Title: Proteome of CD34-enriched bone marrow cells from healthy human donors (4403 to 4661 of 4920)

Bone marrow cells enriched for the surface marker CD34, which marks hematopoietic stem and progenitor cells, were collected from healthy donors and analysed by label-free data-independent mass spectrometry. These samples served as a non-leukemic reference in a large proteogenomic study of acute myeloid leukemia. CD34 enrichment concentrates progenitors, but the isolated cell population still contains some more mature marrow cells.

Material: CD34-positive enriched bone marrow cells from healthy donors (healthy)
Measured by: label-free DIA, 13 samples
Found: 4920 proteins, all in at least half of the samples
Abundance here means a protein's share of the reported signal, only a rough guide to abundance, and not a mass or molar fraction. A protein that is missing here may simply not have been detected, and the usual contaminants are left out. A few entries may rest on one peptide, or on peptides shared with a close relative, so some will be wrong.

4403. BMP2K, BMP-2-inducible protein kinase: 11 ppm, detected in 7 of 13
4404. VPS8, Vacuolar protein sorting-associated protein 8 homolog: 11 ppm, detected in 12 of 13
4405. CNOT6L, CCR4-NOT transcription complex subunit 6-like: 11 ppm, detected in 12 of 13
4406. GOLGB1, Golgin subfamily B member 1: 11 ppm
4407. RBM19, Probable RNA-binding protein 19: 11 ppm
4408. YTHDC2, 3'-5' RNA helicase YTHDC2: 11 ppm, detected in 8 of 13
4409. SH3BGRL2, SH3 domain-binding glutamic acid-rich-like protein 2: 11 ppm, detected in 8 of 13
4410. IRAK3, Interleukin-1 receptor-associated kinase 3: 11 ppm
4411. STAM2, Signal transducing adapter molecule 2: 11 ppm, detected in 8 of 13
4412. RAB24, Ras-related protein Rab-24: 11 ppm, detected in 9 of 13
4413. CIAO3, Cytosolic iron-sulfur assembly component 3: 11 ppm, detected in 12 of 13
4414. FANCI, Fanconi anemia group I protein: 11 ppm
4415. BRMS1, Breast cancer metastasis-suppressor 1: 11 ppm, detected in 7 of 13
4416. ACP3, Prostatic acid phosphatase: 11 ppm, detected in 10 of 13
4417. FAM76B, Protein FAM76B: 11 ppm, detected in 11 of 13
4418. EPM2AIP1, EPM2A-interacting protein 1: 11 ppm, detected in 9 of 13
4419. HDAC4, Histone deacetylase 4: 11 ppm, detected in 9 of 13
4420. WWP2, NEDD4-like E3 ubiquitin-protein ligase WWP2: 11 ppm, detected in 11 of 13
4421. STARD3NL, STARD3 N-terminal-like protein: 11 ppm, detected in 8 of 13
4422. RENBP, N-acylglucosamine 2-epimerase: 11 ppm, detected in 10 of 13
4423. NDUFB8, NADH dehydrogenase [ubiquinone] 1 beta subcomplex subunit 8, mitochondrial: 11 ppm, detected in 9 of 13
4424. HMOX1, Heme oxygenase 1: 11 ppm, detected in 7 of 13
4425. FCGRT, IgG receptor FcRn large subunit p51: 11 ppm, detected in 7 of 13
4426. FXYD5, FXYD domain-containing ion transport regulator 5: 11 ppm, detected in 9 of 13
4427. NEMF, Ribosome quality control complex subunit NEMF: 11 ppm, detected in 8 of 13
4428. PTGR1, Prostaglandin reductase 1: 10 ppm, detected in 12 of 13
4429. SLC1A4, Neutral amino acid transporter A: 10 ppm, detected in 10 of 13
4430. MAGED2, Melanoma-associated antigen D2: 10 ppm, detected in 11 of 13
4431. CLASP1, CLIP-associating protein 1: 10 ppm
4432. UQCC1, Ubiquinol-cytochrome c reductase complex assembly factor 1: 10 ppm, detected in 11 of 13
4433. MAX, Protein max: 10 ppm, detected in 10 of 13
4434. EMP3, Epithelial membrane protein 3: 10 ppm, detected in 7 of 13
4435. ITPR1, Inositol 1,4,5-trisphosphate-gated calcium channel ITPR1: 10 ppm
4436. TAF4, Transcription initiation factor TFIID subunit 4: 10 ppm, detected in 8 of 13
4437. SYF2, Pre-mRNA-splicing factor SYF2: 10 ppm, detected in 12 of 13
4438. BRAT1, Integrator complex assembly factor BRAT1: 10 ppm, detected in 12 of 13
4439. DDX49, Probable ATP-dependent RNA helicase DDX49: 10 ppm, detected in 7 of 13
4440. VPS13A, Intermembrane lipid transfer protein VPS13A: 10 ppm
4441. BCAS3, BCAS3 microtubule associated cell migration factor: 10 ppm, detected in 10 of 13
4442. SMG9, Nonsense-mediated mRNA decay factor SMG9: 10 ppm, detected in 11 of 13
4443. OCC1, Overexpressed in colon carcinoma 1 protein: 10 ppm
4444. NSMAF, Protein FAN: 10 ppm
4445. XRN1, 5'-3' exoribonuclease 1: 10 ppm, detected in 10 of 13
4446. PHRF1, PHD and RING finger domain-containing protein 1: 10 ppm, detected in 9 of 13
4447. RASA3, Ras GTPase-activating protein 3: 10 ppm, detected in 9 of 13
4448. SSH3, Protein phosphatase Slingshot homolog 3: 10 ppm, detected in 12 of 13
4449. TRIM4, E3 ubiquitin-protein ligase TRIM4: 10 ppm, detected in 11 of 13
4450. MED8, Mediator of RNA polymerase II transcription subunit 8: 10 ppm, detected in 11 of 13
4451. NUDT15, Nucleotide triphosphate diphosphatase NUDT15: 10 ppm, detected in 10 of 13
4452. KIAA0930, Uncharacterized protein KIAA0930: 10 ppm, detected in 10 of 13
4453. GTF3C1, General transcription factor 3C polypeptide 1: 10 ppm
4454. GLTP, Glycolipid transfer protein: 10 ppm, detected in 8 of 13
4455. DHRS1, Dehydrogenase/reductase SDR family member 1: 10 ppm, detected in 8 of 13
4456. TDRD7, Tudor domain-containing protein 7: 10 ppm, detected in 8 of 13
4457. POLB, DNA polymerase beta: 10 ppm, detected in 8 of 13
4458. MEN1, Menin: 10 ppm, detected in 11 of 13
4459. ARHGEF18, Rho guanine nucleotide exchange factor 18: 10 ppm, detected in 12 of 13
4460. CEP41, Centrosomal protein of 41 kDa: 10 ppm, detected in 12 of 13
4461. ZNF629, Zinc finger protein 629: 10 ppm, detected in 9 of 13
4462. VPS37B, Vacuolar protein sorting-associated protein 37B: 9.9 ppm
4463. SUMF1, Formylglycine-generating enzyme: 9.9 ppm, detected in 8 of 13
4464. CYRIA, CYFIP-related Rac1 interactor A: 9.9 ppm
4465. GET4, Golgi to ER traffic protein 4 homolog: 9.9 ppm, detected in 7 of 13
4466. NAGPA, N-acetylglucosamine-1-phosphodiester alpha-N-acetylglucosaminidase: 9.9 ppm, detected in 8 of 13
4467. MYL4, Myosin light chain 4: 9.9 ppm, detected in 7 of 13
4468. FAM241A, Uncharacterized protein FAM241A: 9.9 ppm, detected in 10 of 13
4469. TMEM65, Transmembrane protein 65: 9.9 ppm, detected in 11 of 13
4470. DCAF16, DDB1- and CUL4-associated factor 16: 9.9 ppm, detected in 7 of 13
4471. ABCC4, ATP-binding cassette sub-family C member 4: 9.9 ppm, detected in 12 of 13
4472. DHX8, ATP-dependent RNA helicase DHX8: 9.9 ppm
4473. POLA1, DNA polymerase alpha catalytic subunit: 9.9 ppm, detected in 12 of 13
4474. DNAJB12, DnaJ homolog subfamily B member 12: 9.8 ppm, detected in 11 of 13
4475. ERGIC2, Endoplasmic reticulum-Golgi intermediate compartment protein 2: 9.8 ppm, detected in 10 of 13
4476. EYA3, Protein phosphatase EYA3: 9.8 ppm
4477. VPS39, Vam6/Vps39-like protein: 9.8 ppm, detected in 12 of 13
4478. NLRX1, NLR family member X1: 9.7 ppm, detected in 8 of 13
4479. DEPTOR, DEP domain-containing mTOR-interacting protein: 9.7 ppm, detected in 10 of 13
4480. TOR1B, Torsin-1B: 9.7 ppm, detected in 10 of 13
4481. SLC4A2, Anion exchange protein 2: 9.7 ppm, detected in 8 of 13
4482. HAUS4, HAUS augmin-like complex subunit 4: 9.7 ppm, detected in 11 of 13
4483. ABCD1, ATP-binding cassette sub-family D member 1: 9.7 ppm, detected in 10 of 13
4484. PASK, PAS domain-containing serine/threonine-protein kinase: 9.7 ppm, detected in 8 of 13
4485. TBC1D10B, TBC1 domain family member 10B: 9.7 ppm, detected in 8 of 13
4486. ZNF598, E3 ubiquitin-protein ligase ZNF598: 9.7 ppm
4487. LRRC57, Leucine-rich repeat-containing protein 57: 9.7 ppm, detected in 9 of 13
4488. MTF2, Metal-response element-binding transcription factor 2: 9.6 ppm, detected in 12 of 13
4489. AGTPBP1, Cytosolic carboxypeptidase 1: 9.6 ppm, detected in 11 of 13
4490. NME6, Nucleoside diphosphate kinase 6: 9.6 ppm, detected in 8 of 13
4491. STAB1, Stabilin-1: 9.6 ppm, detected in 8 of 13
4492. HECTD1, E3 ubiquitin-protein ligase HECTD1: 9.5 ppm, detected in 12 of 13
4493. AMDHD2, N-acetylglucosamine-6-phosphate deacetylase: 9.5 ppm, detected in 11 of 13
4494. SMIM11, Small integral membrane protein 11: 9.5 ppm, detected in 9 of 13
4495. SETD1A, Histone-lysine N-methyltransferase SETD1A: 9.5 ppm
4496. AGPAT5, 1-acyl-sn-glycerol-3-phosphate acyltransferase epsilon: 9.5 ppm, detected in 8 of 13
4497. TGS1, Trimethylguanosine synthase: 9.5 ppm, detected in 7 of 13
4498. GRAMD4, GRAM domain-containing protein 4: 9.5 ppm, detected in 10 of 13
4499. SIRT1, NAD-dependent protein deacetylase sirtuin-1: 9.5 ppm, detected in 10 of 13
4500. BIRC6, Dual E2 ubiquitin-conjugating enzyme/E3 ubiquitin-protein ligase BIRC6: 9.4 ppm
4501. NIN, Ninein: 9.4 ppm, detected in 11 of 13
4502. PIK3CG, Phosphatidylinositol 4,5-bisphosphate 3-kinase catalytic subunit gamma isoform: 9.4 ppm, detected in 10 of 13
4503. CDK2AP1, Cyclin-dependent kinase 2-associated protein 1: 9.4 ppm
4504. PSAT1, Phosphoserine aminotransferase: 9.4 ppm, detected in 8 of 13
4505. DDX41, Probable ATP-dependent RNA helicase DDX41: 9.4 ppm, detected in 12 of 13
4506. PPP1R12C, Protein phosphatase 1 regulatory subunit 12C: 9.4 ppm
4507. OXSM, 3-oxoacyl-[acyl-carrier-protein] synthase, mitochondrial: 9.4 ppm, detected in 7 of 13
4508. PTPN2, Tyrosine-protein phosphatase non-receptor type 2: 9.4 ppm, detected in 8 of 13
4509. ALG6, Dolichyl pyrophosphate Man9GlcNAc2 alpha-1,3-glucosyltransferase: 9.4 ppm, detected in 9 of 13
4510. DHX33, ATP-dependent RNA helicase DHX33: 9.4 ppm, detected in 11 of 13
4511. SGK3, Serine/threonine-protein kinase Sgk3: 9.3 ppm, detected in 10 of 13
4512. COG1, Conserved oligomeric Golgi complex subunit 1: 9.3 ppm, detected in 9 of 13
4513. CMTM5, CKLF-like MARVEL transmembrane domain-containing protein 5: 9.3 ppm, detected in 10 of 13
4514. BORCS7, BLOC-1-related complex subunit 7: 9.3 ppm, detected in 8 of 13
4515. CHST14, Carbohydrate sulfotransferase 14: 9.3 ppm, detected in 10 of 13
4516. MRPS30, Large ribosomal subunit protein mL65: 9.3 ppm
4517. DHX40, Probable ATP-dependent RNA helicase DHX40: 9.3 ppm, detected in 11 of 13
4518. UXS1, UDP-glucuronic acid decarboxylase 1: 9.3 ppm, detected in 10 of 13
4519. PHIP, PH-interacting protein: 9.3 ppm, detected in 9 of 13
4520. CRELD2, Protein disulfide isomerase CRELD2: 9.2 ppm, detected in 12 of 13
4521. PPP6R2, Serine/threonine-protein phosphatase 6 regulatory subunit 2: 9.2 ppm, detected in 12 of 13
4522. NABP2, SOSS complex subunit B1: 9.2 ppm, detected in 7 of 13
4523. PCF11, Pre-mRNA cleavage complex 2 protein Pcf11: 9.2 ppm, detected in 11 of 13
4524. C17orf75, Protein Njmu-R1: 9.2 ppm, detected in 11 of 13
4525. TMEM161A, Transmembrane protein 161A: 9.2 ppm, detected in 7 of 13
4526. GLMN, Glomulin: 9.2 ppm, detected in 12 of 13
4527. HSH2D, Hematopoietic SH2 domain-containing protein: 9.2 ppm, detected in 10 of 13
4528. CAPN7, Calpain-7: 9.2 ppm, detected in 10 of 13
4529. IGFBP7, Insulin-like growth factor-binding protein 7: 9.2 ppm, detected in 11 of 13
4530. SCRN3, Secernin-3: 9.1 ppm, detected in 11 of 13
4531. SNX20, Sorting nexin-20: 9.1 ppm, detected in 10 of 13
4532. SIRT6, NAD-dependent protein deacylase sirtuin-6: 9.1 ppm, detected in 11 of 13
4533. RABGAP1, Rab GTPase-activating protein 1: 9.1 ppm
4534. RFXAP, Regulatory factor X-associated protein: 9.1 ppm, detected in 8 of 13
4535. BECN1, Beclin-1: 9.1 ppm, detected in 10 of 13
4536. MAEA, E3 ubiquitin-protein transferase MAEA: 9 ppm, detected in 12 of 13
4537. TRAFD1, TRAF-type zinc finger domain-containing protein 1: 9 ppm, detected in 11 of 13
4538. ARHGEF40, Rho guanine nucleotide exchange factor 40: 9 ppm, detected in 7 of 13
4539. UBAC1, Ubiquitin-associated domain-containing protein 1: 9 ppm, detected in 10 of 13
4540. ZNF592, Zinc finger protein 592: 9 ppm, detected in 8 of 13
4541. RECQL5, ATP-dependent DNA helicase Q5: 9 ppm, detected in 9 of 13
4542. EXOG, Nuclease EXOG, mitochondrial: 9 ppm
4543. CHD2, Chromodomain-helicase-DNA-binding protein 2: 9 ppm, detected in 8 of 13
4544. CIZ1, Cip1-interacting zinc finger protein: 9 ppm
4545. DDX10, Probable ATP-dependent RNA helicase DDX10: 8.9 ppm, detected in 8 of 13
4546. CRTC2, CREB-regulated transcription coactivator 2: 8.9 ppm, detected in 7 of 13
4547. MTMR12, Myotubularin-related protein 12: 8.9 ppm, detected in 10 of 13
4548. RACGAP1, Rac GTPase-activating protein 1: 8.9 ppm, detected in 9 of 13
4549. PPP2R5A, Serine/threonine-protein phosphatase 2A 56 kDa regulatory subunit alpha isoform: 8.9 ppm, detected in 9 of 13
4550. NME7, Nucleoside diphosphate kinase homolog 7: 8.9 ppm, detected in 11 of 13
4551. TLR2, Toll-like receptor 2: 8.9 ppm, detected in 7 of 13
4552. USP36, Ubiquitin carboxyl-terminal hydrolase 36: 8.9 ppm, detected in 8 of 13
4553. YAF2, YY1-associated factor 2: 8.9 ppm, detected in 12 of 13
4554. TOPBP1, DNA topoisomerase 2-binding protein 1: 8.9 ppm, detected in 7 of 13
4555. XPC, DNA repair protein complementing XP-C cells: 8.8 ppm, detected in 9 of 13
4556. THUMPD3, tRNA (guanine(6)-N(2))-methyltransferase THUMP3: 8.8 ppm, detected in 10 of 13
4557. RPS6KB2, Ribosomal protein S6 kinase beta-2: 8.8 ppm, detected in 10 of 13
4558. NUSAP1, Nucleolar and spindle-associated protein 1: 8.8 ppm, detected in 12 of 13
4559. KNOP1, Lysine-rich nucleolar protein 1: 8.8 ppm, detected in 7 of 13
4560. PTRH1, Peptidyl-tRNA hydrolase: 8.8 ppm, detected in 8 of 13
4561. NDUFAF7, Protein arginine methyltransferase NDUFAF7, mitochondrial: 8.8 ppm, detected in 7 of 13
4562. CLIP2, CAP-Gly domain-containing linker protein 2: 8.8 ppm
4563. JCHAIN, Immunoglobulin J chain: 8.7 ppm, detected in 9 of 13
4564. DENND4C, DENN domain-containing protein 4C: 8.7 ppm
4565. MTHFS, 5-formyltetrahydrofolate cyclo-ligase: 8.7 ppm, detected in 10 of 13
4566. INTS12, Integrator complex subunit 12: 8.7 ppm, detected in 12 of 13
4567. CCDC88B, Coiled-coil domain-containing protein 88B: 8.7 ppm, detected in 9 of 13
4568. PC, Pyruvate carboxylase, mitochondrial: 8.7 ppm, detected in 7 of 13
4569. TRMT1L, tRNA (guanine(27)-N(2))-dimethyltransferase: 8.6 ppm
4570. TANGO2, Transport and Golgi organization protein 2 homolog: 8.6 ppm, detected in 8 of 13
4571. NCKIPSD, NCK-interacting protein with SH3 domain: 8.6 ppm, detected in 11 of 13
4572. RANBP9, Ran-binding protein 9: 8.6 ppm, detected in 12 of 13
4573. TRUB1, Pseudouridylate synthase TRUB1: 8.6 ppm, detected in 10 of 13
4574. C1orf52, UPF0690 protein C1orf52: 8.6 ppm, detected in 7 of 13
4575. DENND3, DENN domain-containing protein 3: 8.6 ppm, detected in 10 of 13
4576. HACD2, Very-long-chain (3R)-3-hydroxyacyl-CoA dehydratase 2: 8.6 ppm, detected in 9 of 13
4577. NSMCE2, E3 SUMO-protein ligase NSE2: 8.6 ppm, detected in 12 of 13
4578. CTNNB1, Catenin beta-1: 8.6 ppm
4579. ZBTB8OS, Protein archease: 8.6 ppm, detected in 10 of 13
4580. UAP1, UDP-N-acetylhexosamine pyrophosphorylase: 8.6 ppm, detected in 11 of 13
4581. TRPV2, Transient receptor potential cation channel subfamily V member 2: 8.5 ppm, detected in 12 of 13
4582. NDE1, Nuclear distribution protein nudE homolog 1: 8.5 ppm, detected in 9 of 13
4583. E2F4, Transcription factor E2F4: 8.5 ppm, detected in 8 of 13
4584. TMEM70, Transmembrane protein 70, mitochondrial: 8.5 ppm, detected in 9 of 13
4585. SMARCAL1, SWI/SNF-related matrix-associated actin-dependent regulator of chromatin subfamily A-like protein 1: 8.5 ppm, detected in 11 of 13
4586. TIFA, TRAF-interacting protein with FHA domain-containing protein A: 8.5 ppm, detected in 7 of 13
4587. CREBBP, CREB-binding protein: 8.5 ppm, detected in 12 of 13
4588. GCC2, GRIP and coiled-coil domain-containing protein 2: 8.5 ppm, detected in 11 of 13
4589. KDM2A, Lysine-specific demethylase 2A: 8.4 ppm, detected in 9 of 13
4590. UBR1, E3 ubiquitin-protein ligase UBR1: 8.4 ppm, detected in 11 of 13
4591. PACC1, Proton-activated chloride channel: 8.4 ppm, detected in 12 of 13
4592. GMNN, Geminin: 8.4 ppm, detected in 7 of 13
4593. SIN3B, Paired amphipathic helix protein Sin3b: 8.4 ppm, detected in 8 of 13
4594. AUH, Methylglutaconyl-CoA hydratase, mitochondrial: 8.4 ppm, detected in 10 of 13
4595. ARIH2, E3 ubiquitin-protein ligase ARIH2: 8.4 ppm, detected in 12 of 13
4596. USP22, Ubiquitin carboxyl-terminal hydrolase 22: 8.4 ppm, detected in 11 of 13
4597. MX1, Interferon-induced GTP-binding protein Mx1: 8.3 ppm, detected in 8 of 13
4598. NPC1, NPC intracellular cholesterol transporter 1: 8.3 ppm, detected in 10 of 13
4599. NFYA, Nuclear transcription factor Y subunit alpha: 8.3 ppm, detected in 10 of 13
4600. SPNS3, Protein spinster homolog 3: 8.3 ppm, detected in 7 of 13
4601. ERBIN, Erbin: 8.3 ppm, detected in 9 of 13
4602. WAC, WW domain-containing adapter protein with coiled-coil: 8.3 ppm, detected in 10 of 13
4603. ANKRD17, Ankyrin repeat domain-containing protein 17: 8.3 ppm, detected in 12 of 13
4604. TAL1, T-cell acute lymphocytic leukemia protein 1: 8.3 ppm, detected in 10 of 13
4605. TRIM56, E3 ubiquitin-protein ligase TRIM56: 8.3 ppm
4606. IGFALS, Insulin-like growth factor-binding protein complex acid labile subunit: 8.2 ppm
4607. TRIM27, Zinc finger protein RFP: 8.2 ppm, detected in 7 of 13
4608. RRM2B, Ribonucleoside-diphosphate reductase subunit M2 B: 8.2 ppm, detected in 11 of 13
4609. OXR1, Oxidation resistance protein 1: 8.2 ppm, detected in 12 of 13
4610. CBX2, Chromobox protein homolog 2: 8.2 ppm, detected in 11 of 13
4611. MED24, Mediator of RNA polymerase II transcription subunit 24: 8.1 ppm, detected in 8 of 13
4612. ERAL1, GTPase Era, mitochondrial: 8.1 ppm, detected in 12 of 13
4613. KANSL2, KAT8 regulatory NSL complex subunit 2: 8.1 ppm, detected in 9 of 13
4614. VPS51, Vacuolar protein sorting-associated protein 51 homolog: 8.1 ppm
4615. RNF181, E3 ubiquitin-protein ligase RNF181: 8.1 ppm, detected in 10 of 13
4616. TMEM201, Transmembrane protein 201: 8 ppm, detected in 9 of 13
4617. GC, Vitamin D-binding protein: 8 ppm, detected in 11 of 13
4618. GAPT, Protein GAPT: 8 ppm, detected in 7 of 13
4619. FBXO45, F-box/SPRY domain-containing protein 1: 8 ppm, detected in 11 of 13
4620. PAN2, PAN2-PAN3 deadenylation complex catalytic subunit PAN2: 8 ppm, detected in 10 of 13
4621. APOBEC3B, DNA dC->dU-editing enzyme APOBEC-3B: 7.9 ppm, detected in 7 of 13
4622. OSBPL11, Oxysterol-binding protein-related protein 11: 7.9 ppm, detected in 8 of 13
4623. ERCC1, DNA excision repair protein ERCC-1: 7.9 ppm
4624. ICMT, Protein-S-isoprenylcysteine O-methyltransferase: 7.9 ppm, detected in 10 of 13
4625. ERCC4, DNA repair endonuclease XPF: 7.9 ppm
4626. OVCA2, Esterase OVCA2: 7.8 ppm, detected in 9 of 13
4627. LRRC8C, Volume-regulated anion channel subunit LRRC8C: 7.8 ppm, detected in 8 of 13
4628. C3orf38, Uncharacterized protein C3orf38: 7.8 ppm, detected in 10 of 13
4629. NMRAL1, NmrA-like family domain-containing protein 1: 7.8 ppm, detected in 11 of 13
4630. CDK12, Cyclin-dependent kinase 12: 7.8 ppm, detected in 11 of 13
4631. PEDS1, Plasmanylethanolamine desaturase 1: 7.8 ppm, detected in 7 of 13
4632. AURKB, Aurora kinase B: 7.7 ppm
4633. PATL1, Protein PAT1 homolog 1: 7.7 ppm, detected in 7 of 13
4634. JUP, Junction plakoglobin: 7.7 ppm, detected in 11 of 13
4635. AVEN, Cell death regulator Aven: 7.7 ppm, detected in 7 of 13
4636. CDK13, Cyclin-dependent kinase 13: 7.7 ppm, detected in 11 of 13
4637. WEE1, Wee1-like protein kinase: 7.7 ppm, detected in 7 of 13
4638. NFKBIB, NF-kappa-B inhibitor beta: 7.6 ppm, detected in 10 of 13
4639. VPS26C, Vacuolar protein sorting-associated protein 26C: 7.6 ppm, detected in 10 of 13
4640. ING5, Inhibitor of growth protein 5: 7.6 ppm, detected in 12 of 13
4641. ANKMY2, Ankyrin repeat and MYND domain-containing protein 2: 7.6 ppm, detected in 8 of 13
4642. RALGAPB, Ral GTPase-activating protein subunit beta: 7.6 ppm, detected in 9 of 13
4643. YIPF5, Protein YIPF5: 7.6 ppm, detected in 8 of 13
4644. MAN1A2, Mannosyl-oligosaccharide 1,2-alpha-mannosidase IB: 7.6 ppm, detected in 8 of 13
4645. GPS2, G protein pathway suppressor 2: 7.6 ppm, detected in 11 of 13
4646. MAP1A, Microtubule-associated protein 1A: 7.6 ppm, detected in 8 of 13
4647. LMBRD2, G-protein coupled receptor-associated protein LMBRD2: 7.6 ppm, detected in 10 of 13
4648. MPRIP, Myosin phosphatase Rho-interacting protein: 7.6 ppm, detected in 8 of 13
4649. SLC12A9, Solute carrier family 12 member 9: 7.5 ppm, detected in 7 of 13
4650. VAMP4, Vesicle-associated membrane protein 4: 7.5 ppm, detected in 8 of 13
4651. DHX57, Putative ATP-dependent RNA helicase DHX57: 7.5 ppm, detected in 12 of 13
4652. NCOA2, Nuclear receptor coactivator 2: 7.5 ppm, detected in 9 of 13
4653. NOL8, Nucleolar protein 8: 7.5 ppm, detected in 12 of 13
4654. R3HDM1, R3H domain-containing protein 1: 7.4 ppm, detected in 12 of 13
4655. CACTIN, Splicing factor Cactin: 7.4 ppm, detected in 11 of 13
4656. PHF8, Histone lysine demethylase PHF8: 7.4 ppm, detected in 8 of 13
4657. PHC2, Polyhomeotic-like protein 2: 7.4 ppm, detected in 7 of 13
4658. TCF20, Transcription factor 20: 7.3 ppm, detected in 7 of 13
4659. SETX, Probable helicase senataxin: 7.3 ppm, detected in 9 of 13
4660. PARP10, Protein mono-ADP-ribosyltransferase PARP10: 7.3 ppm, detected in 10 of 13
4661. CBX8, Chromobox protein homolog 8: 7.3 ppm, detected in 8 of 13